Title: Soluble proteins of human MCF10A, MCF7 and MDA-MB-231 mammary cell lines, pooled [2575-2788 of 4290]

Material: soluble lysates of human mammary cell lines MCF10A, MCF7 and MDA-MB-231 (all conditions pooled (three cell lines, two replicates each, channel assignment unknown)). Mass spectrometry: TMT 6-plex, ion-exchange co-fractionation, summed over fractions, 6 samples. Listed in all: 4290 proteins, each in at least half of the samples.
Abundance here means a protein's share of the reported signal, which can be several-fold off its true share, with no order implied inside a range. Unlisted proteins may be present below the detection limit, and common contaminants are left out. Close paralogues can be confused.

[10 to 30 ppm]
{"Symbol": "AARSD1", "Protein name": "Alanyl-tRNA editing protein Aarsd1"}
{"Symbol": "ABRAXAS2", "Protein name": "BRISC complex subunit Abraxas 2"}
{"Symbol": "ACSL1", "Protein name": "Long-chain-fatty-acid--CoA ligase 1"}
{"Symbol": "ACTR10", "Protein name": "Actin-related protein 10"}
{"Symbol": "ACTR6", "Protein name": "Actin-related protein 6"}
{"Symbol": "ADAP1", "Protein name": "Arf-GAP with dual PH domain-containing protein 1"}
{"Symbol": "AFAP1L2", "Protein name": "Actin filament-associated protein 1-like 2"}
{"Symbol": "AFG1L", "Protein name": "AFG1-like ATPase"}
{"Symbol": "AK4", "Protein name": "Adenylate kinase 4, mitochondrial"}
{"Symbol": "AKAP13", "Protein name": "A-kinase anchor protein 13"}
{"Symbol": "AP1S1", "Protein name": "AP-1 complex subunit sigma-1A"}
{"Symbol": "AP2S1", "Protein name": "AP-2 complex subunit sigma"}
{"Symbol": "ARFGAP1", "Protein name": "ADP-ribosylation factor GTPase-activating protein 1"}
{"Symbol": "ARGLU1", "Protein name": "Arginine and glutamate-rich protein 1"}
{"Symbol": "ARHGAP12", "Protein name": "Rho GTPase-activating protein 12"}
{"Symbol": "ARID4B", "Protein name": "AT-rich interactive domain-containing protein 4B"}
{"Symbol": "ATOX1", "Protein name": "Copper transport protein ATOX1"}
{"Symbol": "BAX", "Protein name": "Apoptosis regulator BAX"}
{"Symbol": "BIRC6", "Protein name": "Dual E2 ubiquitin-conjugating enzyme/E3 ubiquitin-protein ligase BIRC6"}
{"Symbol": "BOLA2", "Protein name": "BolA-like protein 2"}
{"Symbol": "BYSL", "Protein name": "Bystin"}
{"Symbol": "C15orf40", "Protein name": "UPF0235 protein C15orf40"}
{"Symbol": "CASP4", "Protein name": "Caspase-4"}
{"Symbol": "CBFB", "Protein name": "Core-binding factor subunit beta"}
{"Symbol": "CCDC117", "Protein name": "Coiled-coil domain-containing protein 117"}
{"Symbol": "CCDC86", "Protein name": "Coiled-coil domain-containing protein 86"}
{"Symbol": "CCND1", "Protein name": "G1/S-specific cyclin-D1"}
{"Symbol": "CCNK", "Protein name": "Cyclin-K"}
{"Symbol": "CD9", "Protein name": "CD9 antigen"}
{"Symbol": "CDC42EP4", "Protein name": "Cdc42 effector protein 4"}
{"Symbol": "CDK4", "Protein name": "Cyclin-dependent kinase 4"}
{"Symbol": "CHD1L", "Protein name": "Chromodomain-helicase-DNA-binding protein 1-like"}
{"Symbol": "CHURC1", "Protein name": "Protein Churchill"}
{"Symbol": "CKS1B", "Protein name": "Cyclin-dependent kinases regulatory subunit 1"}
{"Symbol": "CLYBL", "Protein name": "Citramalyl-CoA lyase, mitochondrial"}
{"Symbol": "CPSF2", "Protein name": "Cleavage and polyadenylation specificity factor subunit 2"}
{"Symbol": "CRLF3", "Protein name": "Cytokine receptor-like factor 3"}
{"Symbol": "CROCC", "Protein name": "Rootletin"}
{"Symbol": "CTTNBP2NL", "Protein name": "CTTNBP2 N-terminal-like protein"}
{"Symbol": "CYB5R4", "Protein name": "Cytochrome b5 reductase 4"}
{"Symbol": "DENND10/DENND10P1", "Protein name": "DENN domain-containing protein 10"}
{"Symbol": "DGUOK", "Protein name": "Deoxyguanosine kinase, mitochondrial"}
{"Symbol": "DHX16", "Protein name": "Pre-mRNA-splicing factor ATP-dependent RNA helicase DHX16"}
{"Symbol": "DIABLO", "Protein name": "Diablo IAP-binding mitochondrial protein"}
{"Symbol": "DICER1", "Protein name": "Endoribonuclease Dicer"}
{"Symbol": "DLGAP5", "Protein name": "Disks large-associated protein 5"}
{"Symbol": "DNAJC1", "Protein name": "DnaJ homolog subfamily C member 1"}
{"Symbol": "DPP7", "Protein name": "Dipeptidyl peptidase 2"}
{"Symbol": "DPYD", "Protein name": "Dihydropyrimidine dehydrogenase [NADP(+)]"}
{"Symbol": "DUS1L", "Protein name": "tRNA-dihydrouridine(16/17) synthase [NAD(P)(+)]-like"}
{"Symbol": "DUS2", "Protein name": "tRNA-dihydrouridine(20) synthase [NAD(P)+]-like"}
{"Symbol": "EARS2", "Protein name": "Nondiscriminating glutamyl-tRNA synthetase EARS2, mitochondrial"}
{"Symbol": "EIF1AD", "Protein name": "Probable RNA-binding protein EIF1AD"}
{"Symbol": "EIF3F", "Protein name": "Eukaryotic translation initiation factor 3 subunit F"}
{"Symbol": "EPN2", "Protein name": "Epsin-2"}
{"Symbol": "ERCC3", "Protein name": "General transcription and DNA repair factor IIH helicase/translocase subunit XPB"}
{"Symbol": "ETNK1", "Protein name": "Ethanolamine kinase 1"}
{"Symbol": "FAM107B", "Protein name": "Protein FAM107B"}
{"Symbol": "FAM118B", "Protein name": "Protein FAM118B"}
{"Symbol": "FBXO4", "Protein name": "F-box only protein 4"}
{"Symbol": "FHIP2A", "Protein name": "FHF complex subunit HOOK interacting protein 2A"}
{"Symbol": "FOXA1", "Protein name": "Hepatocyte nuclear factor 3-alpha"}
{"Symbol": "FOXO3", "Protein name": "Forkhead box protein O3"}
{"Symbol": "GBF1", "Protein name": "Golgi-specific brefeldin A-resistance guanine nucleotide exchange factor 1"}
{"Symbol": "GCA", "Protein name": "Grancalcin"}
{"Symbol": "GCC2", "Protein name": "GRIP and coiled-coil domain-containing protein 2"}
{"Symbol": "GTF2E1", "Protein name": "General transcription factor IIE subunit 1"}
{"Symbol": "GTF3C3", "Protein name": "General transcription factor 3C polypeptide 3"}
{"Symbol": "GTPBP10", "Protein name": "GTP-binding protein 10"}
{"Symbol": "HDHD5", "Protein name": "Haloacid dehalogenase-like hydrolase domain-containing 5"}
{"Symbol": "HEATR3", "Protein name": "HEAT repeat-containing protein 3"}
{"Symbol": "HIF1AN", "Protein name": "Hypoxia-inducible factor 1-alpha inhibitor"}
{"Symbol": "HMGN4", "Protein name": "High mobility group nucleosome-binding domain-containing protein 4"}
{"Symbol": "HPF1", "Protein name": "Histone PARylation factor 1"}
{"Symbol": "IFT81", "Protein name": "Intraflagellar transport protein 81 homolog"}
{"Symbol": "IGF2BP3", "Protein name": "Insulin-like growth factor 2 mRNA-binding protein 3"}
{"Symbol": "IQGAP2", "Protein name": "Ras GTPase-activating-like protein IQGAP2"}
{"Symbol": "IRGQ", "Protein name": "Immunity-related GTPase family Q protein"}
{"Symbol": "ISOC2", "Protein name": "Isochorismatase domain-containing protein 2"}
{"Symbol": "ITCH", "Protein name": "E3 ubiquitin-protein ligase Itchy homolog"}
{"Symbol": "ITSN2", "Protein name": "Intersectin-2"}
{"Symbol": "KHDC4", "Protein name": "KH homology domain-containing protein 4"}
{"Symbol": "KIF3A", "Protein name": "Kinesin-like protein KIF3A"}
{"Symbol": "KLHDC4", "Protein name": "Kelch domain-containing protein 4"}
{"Symbol": "LHPP", "Protein name": "Phospholysine phosphohistidine inorganic pyrophosphate phosphatase"}
{"Symbol": "LMNB2", "Protein name": "Lamin-B2"}
{"Symbol": "LTN1", "Protein name": "E3 ubiquitin-protein ligase listerin"}
{"Symbol": "LUC7L", "Protein name": "Putative RNA-binding protein Luc7-like 1"}
{"Symbol": "MAP2K6", "Protein name": "Dual specificity mitogen-activated protein kinase kinase 6"}
{"Symbol": "MAPK13", "Protein name": "Mitogen-activated protein kinase 13"}
{"Symbol": "MBD3", "Protein name": "Methyl-CpG-binding domain protein 3"}
{"Symbol": "MEAK7", "Protein name": "MTOR-associated protein MEAK7"}
{"Symbol": "MEPCE", "Protein name": "7SK snRNA methylphosphate capping enzyme"}
{"Symbol": "METTL1", "Protein name": "tRNA (guanine-N(7)-)-methyltransferase"}
{"Symbol": "METTL16", "Protein name": "RNA N(6)-adenosine-methyltransferase METTL16"}
{"Symbol": "METTL21A", "Protein name": "Protein N-lysine methyltransferase METTL21A"}
{"Symbol": "MIF", "Protein name": "Macrophage migration inhibitory factor"}
{"Symbol": "MNAT1", "Protein name": "CDK-activating kinase assembly factor MAT1"}
{"Symbol": "MORC2", "Protein name": "ATPase MORC2"}
{"Symbol": "MORF4L1", "Protein name": "Mortality factor 4-like protein 1"}
{"Symbol": "MSRA", "Protein name": "Mitochondrial peptide methionine sulfoxide reductase"}
{"Symbol": "MTMR1", "Protein name": "Phosphatidylinositol-3-phosphate phosphatase MTMR1"}
{"Symbol": "MTMR12", "Protein name": "Myotubularin-related protein 12"}
{"Symbol": "MTMR9", "Protein name": "Myotubularin-related protein 9"}
{"Symbol": "MTRR", "Protein name": "Methionine synthase reductase"}
{"Symbol": "NABP2", "Protein name": "SOSS complex subunit B1"}
{"Symbol": "NCBP3", "Protein name": "Nuclear cap-binding protein subunit 3"}
{"Symbol": "NDUFS3", "Protein name": "NADH dehydrogenase [ubiquinone] iron-sulfur protein 3, mitochondrial"}
{"Symbol": "NDUFV1", "Protein name": "NADH dehydrogenase [ubiquinone] flavoprotein 1, mitochondrial"}
{"Symbol": "NECAP1", "Protein name": "Adaptin ear-binding coat-associated protein 1"}
{"Symbol": "NEDD4", "Protein name": "E3 ubiquitin-protein ligase NEDD4"}
{"Symbol": "NEDD8", "Protein name": "Ubiquitin-like protein NEDD8"}
{"Symbol": "NFU1", "Protein name": "NFU1 iron-sulfur cluster scaffold homolog, mitochondrial"}
{"Symbol": "NR2F2/NR2F1", "Protein name": "COUP transcription factor 2"}
{"Symbol": "NSUN6", "Protein name": "tRNA (cytosine(72)-C(5))-methyltransferase NSUN6"}
{"Symbol": "NT5C3A", "Protein name": "Cytosolic 5'-nucleotidase 3A"}
{"Symbol": "NUDT19", "Protein name": "Acyl-coenzyme A diphosphatase NUDT19"}
{"Symbol": "OAS3", "Protein name": "2'-5'-oligoadenylate synthase 3"}
{"Symbol": "OGFR", "Protein name": "Opioid growth factor receptor"}
{"Symbol": "OVCA2", "Protein name": "Esterase OVCA2"}
{"Symbol": "PACSIN3", "Protein name": "Protein kinase C and casein kinase substrate in neurons protein 3"}
{"Symbol": "PALM2AKAP2", "Protein name": "PALM2-AKAP2 fusion protein"}
{"Symbol": "PARP4", "Protein name": "Protein mono-ADP-ribosyltransferase PARP4"}
{"Symbol": "PCTP", "Protein name": "Phosphatidylcholine transfer protein"}
{"Symbol": "PHF14", "Protein name": "PHD finger protein 14"}
{"Symbol": "PHKA1", "Protein name": "Phosphorylase b kinase regulatory subunit alpha, skeletal muscle isoform"}
{"Symbol": "PIWIL2", "Protein name": "Piwi-like protein 2"}
{"Symbol": "PLEK2", "Protein name": "Pleckstrin-2"}
{"Symbol": "PLEKHA2", "Protein name": "Pleckstrin homology domain-containing family A member 2"}
{"Symbol": "POGLUT2", "Protein name": "Protein O-glucosyltransferase 2"}
{"Symbol": "POLDIP3", "Protein name": "Polymerase delta-interacting protein 3"}
{"Symbol": "POLE", "Protein name": "DNA polymerase epsilon catalytic subunit A"}
{"Symbol": "POLR1B", "Protein name": "DNA-directed RNA polymerase I subunit RPA2"}
{"Symbol": "POLR2G", "Protein name": "DNA-directed RNA polymerase II subunit RPB7"}
{"Symbol": "POLR3C", "Protein name": "DNA-directed RNA polymerase III subunit RPC3"}
{"Symbol": "POP1", "Protein name": "Ribonucleases P/MRP protein subunit POP1"}
{"Symbol": "PRMT7", "Protein name": "Protein arginine N-methyltransferase 7"}
{"Symbol": "PRPSAP1", "Protein name": "Phosphoribosyl pyrophosphate synthase-associated protein 1"}
{"Symbol": "PUDP", "Protein name": "Pseudouridine-5'-phosphatase"}
{"Symbol": "PUS7L", "Protein name": "Pseudouridylate synthase PUS7L"}
{"Symbol": "PYROXD1", "Protein name": "Pyridine nucleotide-disulfide oxidoreductase domain-containing protein 1"}
{"Symbol": "RABGAP1L", "Protein name": "Rab GTPase-activating protein 1-like"}
{"Symbol": "RBM10", "Protein name": "RNA-binding protein 10"}
{"Symbol": "RBPJ", "Protein name": "Recombining binding protein suppressor of hairless"}
{"Symbol": "RCN2", "Protein name": "Reticulocalbin-2"}
{"Symbol": "RELCH", "Protein name": "RAB11-binding protein RELCH"}
{"Symbol": "RFX1", "Protein name": "MHC class II regulatory factor RFX1"}
{"Symbol": "RPL23", "Protein name": "Large ribosomal subunit protein uL14"}
{"Symbol": "RPL30", "Protein name": "Large ribosomal subunit protein eL30"}
{"Symbol": "RPL6", "Protein name": "Large ribosomal subunit protein eL6"}
{"Symbol": "RPS15A", "Protein name": "Small ribosomal subunit protein uS8"}
{"Symbol": "RSF1", "Protein name": "Remodeling and spacing factor 1"}
{"Symbol": "RTN4", "Protein name": "Reticulon-4"}
{"Symbol": "RWDD1", "Protein name": "RWD domain-containing protein 1"}
{"Symbol": "SCLY", "Protein name": "Selenocysteine lyase"}
{"Symbol": "SCO1", "Protein name": "Protein SCO1 homolog, mitochondrial"}
{"Symbol": "SDF2", "Protein name": "Stromal cell-derived factor 2"}
{"Symbol": "SELENOH", "Protein name": "Selenoprotein H"}
{"Symbol": "SEPTIN10", "Protein name": "Septin-10"}
{"Symbol": "SH3BGRL2", "Protein name": "SH3 domain-binding glutamic acid-rich-like protein 2"}
{"Symbol": "SIAE", "Protein name": "Sialate O-acetylesterase"}
{"Symbol": "SLBP", "Protein name": "Histone RNA hairpin-binding protein"}
{"Symbol": "SMAP2", "Protein name": "Stromal membrane-associated protein 2"}
{"Symbol": "SMG8", "Protein name": "Nonsense-mediated mRNA decay factor SMG8"}
{"Symbol": "SMU1", "Protein name": "WD40 repeat-containing protein SMU1"}
{"Symbol": "SMYD5", "Protein name": "Protein-lysine N-trimethyltransferase SMYD5"}
{"Symbol": "SPC24", "Protein name": "Kinetochore protein Spc24"}
{"Symbol": "SRPK2", "Protein name": "SRSF protein kinase 2"}
{"Symbol": "STRBP", "Protein name": "Spermatid perinuclear RNA-binding protein"}
{"Symbol": "SULT1A4/SULT1A3", "Protein name": "Sulfotransferase 1A4"}
{"Symbol": "SUMF1", "Protein name": "Formylglycine-generating enzyme"}
{"Symbol": "SUMO1", "Protein name": "Small ubiquitin-related modifier 1"}
{"Symbol": "SUOX", "Protein name": "Sulfite oxidase, mitochondrial"}
{"Symbol": "SYNE2", "Protein name": "Nesprin-2"}
{"Symbol": "SYTL4", "Protein name": "Synaptotagmin-like protein 4"}
{"Symbol": "SZRD1", "Protein name": "SUZ RNA-binding domain-containing"}
{"Symbol": "TAB1", "Protein name": "TGF-beta-activated kinase 1 and MAP3K7-binding protein 1"}
{"Symbol": "TANGO2", "Protein name": "Transport and Golgi organization protein 2 homolog"}
{"Symbol": "TAOK3", "Protein name": "Serine/threonine-protein kinase TAO3"}
{"Symbol": "TDG", "Protein name": "G/T mismatch-specific thymine DNA glycosylase"}
{"Symbol": "TEAD3", "Protein name": "Transcriptional enhancer factor TEF-5"}
{"Symbol": "TFAP2C", "Protein name": "Transcription factor AP-2 gamma"}
{"Symbol": "THG1L", "Protein name": "Probable tRNA(His) guanylyltransferase"}
{"Symbol": "THOC5", "Protein name": "THO complex subunit 5"}
{"Symbol": "TOP2B", "Protein name": "DNA topoisomerase 2-beta"}
{"Symbol": "TPRKB", "Protein name": "EKC/KEOPS complex subunit TPRKB"}
{"Symbol": "TRIO", "Protein name": "Triple functional domain protein"}
{"Symbol": "TRIP12", "Protein name": "E3 ubiquitin-protein ligase TRIP12"}
{"Symbol": "TTC27", "Protein name": "Tetratricopeptide repeat protein 27"}
{"Symbol": "TTC5", "Protein name": "Tetratricopeptide repeat protein 5"}
{"Symbol": "TUBA1A/TUBA3D/TUBA3C", "Protein name": "Tubulin alpha-1A chain"}
{"Symbol": "TUBB2B/TUBB2A", "Protein name": "Tubulin beta-2B chain"}
{"Symbol": "TYMS", "Protein name": "Thymidylate synthase"}
{"Symbol": "TYW5", "Protein name": "tRNA wybutosine-synthesizing protein 5"}
{"Symbol": "UBAC1", "Protein name": "Ubiquitin-associated domain-containing protein 1"}
{"Symbol": "UBE2H", "Protein name": "Ubiquitin-conjugating enzyme E2 H"}
{"Symbol": "UBXN7", "Protein name": "UBX domain-containing protein 7"}
{"Symbol": "UCK2", "Protein name": "Uridine-cytidine kinase 2"}
{"Symbol": "UFC1", "Protein name": "Ubiquitin-fold modifier-conjugating enzyme 1"}
{"Symbol": "UNC13D", "Protein name": "Protein unc-13 homolog D"}
{"Symbol": "UPP1", "Protein name": "Uridine phosphorylase 1"}
{"Symbol": "USP25", "Protein name": "Ubiquitin carboxyl-terminal hydrolase 25"}
{"Symbol": "VPS53", "Protein name": "Vacuolar protein sorting-associated protein 53 homolog"}
{"Symbol": "WASHC2C", "Protein name": "WASH complex subunit 2C"}
{"Symbol": "WDFY1", "Protein name": "WD repeat and FYVE domain-containing protein 1"}
{"Symbol": "WDR45B", "Protein name": "WD repeat domain phosphoinositide-interacting protein 3"}
{"Symbol": "XPO4", "Protein name": "Exportin-4"}
{"Symbol": "XRN1", "Protein name": "5'-3' exoribonuclease 1"}
{"Symbol": "YTHDC1", "Protein name": "YTH domain-containing protein 1"}
{"Symbol": "ZBTB8OS", "Protein name": "Protein archease"}
{"Symbol": "ZC3H14", "Protein name": "Zinc finger CCCH domain-containing protein 14"}
{"Symbol": "ZFYVE19", "Protein name": "Abscission/NoCut checkpoint regulator"}
{"Symbol": "ZNF143", "Protein name": "Zinc finger protein 143"}
{"Symbol": "ZNF830", "Protein name": "Zinc finger protein 830"}